**LOC542725, Glycine-rich RNA-binding protein 2 in Zea mays [B6STA5]**

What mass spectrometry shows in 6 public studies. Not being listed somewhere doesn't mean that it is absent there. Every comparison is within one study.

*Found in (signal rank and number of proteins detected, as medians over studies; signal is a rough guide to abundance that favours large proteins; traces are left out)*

leaf: #370 of 1600 (2 studies, 350 to 390)
root: #480 of 2200 (3 studies, 330 to 2000)
root (Zea mays with Herbaspirillum seropedicae): #480 of 1000 (1 study)